Cricetulus griseus Putative myosin light chain kinase 3 (H671_3g10061) [G3I8H3]

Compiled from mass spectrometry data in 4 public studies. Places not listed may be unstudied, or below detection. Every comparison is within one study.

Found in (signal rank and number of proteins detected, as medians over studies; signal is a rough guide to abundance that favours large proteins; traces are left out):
• CHO-K1 cells — #480 of 4400 (3 studies, 140 to 690)
• CHO-K1GS cells — #600 of 4700 (1 study)

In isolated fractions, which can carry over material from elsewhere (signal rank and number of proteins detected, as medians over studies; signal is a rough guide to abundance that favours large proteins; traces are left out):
• CHO cells, subcellular fractions pooled — #910 of 4600 (1 study)